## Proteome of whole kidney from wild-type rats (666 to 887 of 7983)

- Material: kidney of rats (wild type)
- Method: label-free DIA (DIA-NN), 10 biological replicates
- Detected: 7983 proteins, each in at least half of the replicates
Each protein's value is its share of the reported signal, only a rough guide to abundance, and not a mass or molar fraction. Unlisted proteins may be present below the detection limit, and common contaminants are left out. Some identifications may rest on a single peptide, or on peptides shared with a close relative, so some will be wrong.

666. Actg2; 240 ppm
667. Crat; 240 ppm
668. Sardh; 240 ppm
669. Tpp2; 240 ppm
670. Gstt1; 240 ppm
671. Parp9; 240 ppm
672. Ube2d3; 240 ppm
673. Pdia6; 240 ppm
674. Ppp1cc; 240 ppm
675. Q63010 – Liver carboxylesterase B-1; 240 ppm
676. Hyi; 230 ppm
677. LOC100910481; 230 ppm
678. Gng12; 230 ppm
679. Slc22a8; 230 ppm
680. Ralb; 230 ppm
681. Grpel1; 230 ppm
682. Rbbp4; 230 ppm
683. Rab10; 230 ppm
684. Mpc2; 230 ppm
685. Srsf1; 230 ppm
686. Hnrnpc; 230 ppm
687. Macroh2a1; 230 ppm
688. Ugdh; 230 ppm
689. Agmat; 230 ppm
690. Rpl17; 230 ppm
691. A1i3; 230 ppm
692. Abhd11; 230 ppm
693. Auh; 230 ppm
694. Pa2g4; 230 ppm
695. Glrx5; 230 ppm
696. Slc34a1; 230 ppm
697. Copa; 230 ppm
698. Cyp4a12; 230 ppm
699. Mtarc2; 230 ppm
700. Vps35; 230 ppm
701. Gns; 230 ppm
702. Anxa4; 230 ppm
703. A0A0G2K2F6; 230 ppm
704. Atp5mpl; 230 ppm
705. Dhtkd1; 220 ppm
706. Snx2; 220 ppm
707. Vwf; 220 ppm
708. Cttn; 220 ppm
709. Dnpep; 220 ppm
710. Rtcb; 220 ppm
711. Pgm1; 220 ppm
712. Adh5; 220 ppm
713. Rab5c; 220 ppm
714. F13b; 220 ppm
715. Hk1; 220 ppm
716. Mrps36; 220 ppm
717. Letm1; 220 ppm
718. Psmb1; 220 ppm
719. Myo5b; 220 ppm
720. Acad10; 220 ppm
721. Lamc1; 220 ppm
722. Myo6; 220 ppm
723. Ddx39b; 220 ppm
724. Psmd1; 220 ppm
725. Flna; 220 ppm
726. Arpc3; 220 ppm
727. Scly; 220 ppm
728. Cct7; 220 ppm
729. Pdk2; 220 ppm
730. Ctnna1; 220 ppm
731. Snap23; 220 ppm
732. Tcp1; 220 ppm
733. Dctn2; 220 ppm
734. Skic8; 220 ppm
735. Kmo; 220 ppm
736. Cox7b; 220 ppm
737. Retsat; 220 ppm
738. Dynll1; 220 ppm
739. Aga; 220 ppm
740. Ugt1a6; 210 ppm
741. Hsdl2; 210 ppm
742. Gls; 210 ppm
743. Cdc42; 210 ppm
744. Aspdh; 210 ppm
745. Cops2; 210 ppm
746. Ppic; 210 ppm
747. Ndufs8; 210 ppm
748. Rps27l; 210 ppm
749. Fkbp1a; 210 ppm
750. Ctnnb1; 210 ppm
751. Psma1; 210 ppm
752. Fabp5; 210 ppm
753. Pop1; 210 ppm
754. Nat8; 210 ppm
755. Rps16; 210 ppm
756. H2az1; 210 ppm
757. Lactb; 210 ppm
758. Susd2; 210 ppm
759. Gpd1l; 210 ppm
760. Ndufa5; 210 ppm
761. Rpl11; 210 ppm
762. G3bp2; 210 ppm
763. Cald1; 210 ppm
764. Phpt1; 210 ppm
765. Anks4b; 210 ppm
766. Tmed9; 210 ppm
767. Hpcal1; 210 ppm
768. Lonp1; 200 ppm
769. Lmnb1; 200 ppm
770. Tln1; 200 ppm
771. Ahsg; 200 ppm
772. Txnrd1; 200 ppm
773. Eef1g; 200 ppm
774. Ndufs7; 200 ppm
775. Uqcrh; 200 ppm
776. Adhfe1; 200 ppm
777. Crip1; 200 ppm
778. Mapt; 200 ppm
779. Ftl1; 200 ppm
780. Iqgap1; 200 ppm
781. Eif1b; 200 ppm
782. H1-5; 200 ppm
783. Pfkl; 200 ppm
784. Ctsd; 200 ppm
785. Ufm1; 200 ppm
786. Timm10; 200 ppm
787. Krt19; 200 ppm
788. Eif4a1; 200 ppm
789. Atp6v1h; 200 ppm
790. Ndufa6; 200 ppm
791. Itpa; 200 ppm
792. Gstk1; 200 ppm
793. Nif3l1; 200 ppm
794. Il36a; 200 ppm
795. Mep1b; 200 ppm
796. Inmt; 200 ppm
797. Prkcsh; 190 ppm
798. Cct6a; 190 ppm
799. Rsu1; 190 ppm
800. Dut; 190 ppm
801. Rps7; 190 ppm
802. Rpl7; 190 ppm
803. Epb41; 190 ppm
804. Ech1; 190 ppm
805. P01836 – Ig kappa chain C region, A allele; 190 ppm
806. Fus; 190 ppm
807. Stip1; 190 ppm
808. Ap2m1; 190 ppm
809. Twf1; 190 ppm
810. Dctn3; 190 ppm
811. Ca12; 190 ppm
812. Ppp2cb; 190 ppm
813. Sumo3; 190 ppm
814. Fhl2; 190 ppm
815. B0BNC9 – Quinone oxidoreductase-like protein 2; 190 ppm
816. Sptan1; 190 ppm
817. Bcat2; 190 ppm
818. Dpp7; 190 ppm
819. Gdi1; 190 ppm
820. Lypla1; 190 ppm
821. Lama5; 190 ppm
822. Ca5b; 190 ppm
823. Zfyve19; 190 ppm
824. Lman2; 190 ppm
825. Add3; 190 ppm
826. Calml4; 190 ppm
827. Prps2; 190 ppm
828. Rpl4; 180 ppm
829. Nudt4; 180 ppm
830. Sult1b1; 180 ppm
831. Acss2; 180 ppm
832. Isoc1; 180 ppm
833. Bsnd; 180 ppm
834. Rnpep; 180 ppm
835. Crip2; 180 ppm
836. Pttg1ip; 180 ppm
837. Cask; 180 ppm
838. Ndufs6; 180 ppm
839. Hnrnpl; 180 ppm
840. Acot4; 180 ppm
841. Tspo; 180 ppm
842. Fmo4; 180 ppm
843. Ssb; 180 ppm
844. LOC134484062; 180 ppm
845. Sec31a; 180 ppm
846. Slc6a19; 180 ppm
847. Blvrb; 180 ppm
848. Alpl; 180 ppm
849. Psmb4; 180 ppm
850. Fkbp2; 180 ppm
851. Akap2; 180 ppm
852. L3hypdh; 180 ppm
853. Myo1c; 180 ppm
854. Mesd; 180 ppm
855. Arl3; 180 ppm
856. Gstm1; 180 ppm
857. Mrpl12; 180 ppm
858. Cfh; 180 ppm
859. Blvra; 180 ppm
860. Col18a1; 170 ppm
861. Aspg; 170 ppm
862. Abcg2; 170 ppm
863. Eif3d; 170 ppm
864. Fis1; 170 ppm
865. Glyctk; 170 ppm
866. Cnn3; 170 ppm
867. Pabpc1; 170 ppm
868. Mycbp; 170 ppm
869. Cox7a2l; 170 ppm
870. Basp1; 170 ppm
871. Sfpq; 170 ppm
872. Ank3; 170 ppm
873. Lrch4; 170 ppm
874. Slc25a11; 170 ppm
875. Cap1; 170 ppm
876. Eif3g; 170 ppm
877. Rpn1; 170 ppm
878. Psat1; 170 ppm
879. Echdc3; 170 ppm
880. Snx5; 170 ppm
881. Hprt1; 170 ppm
882. Cyp4a14; 170 ppm
883. Nono; 170 ppm
884. S100a4; 170 ppm
885. Cdh11; 170 ppm
886. Iqgap2; 170 ppm
887. Cyp2d5; 170 ppm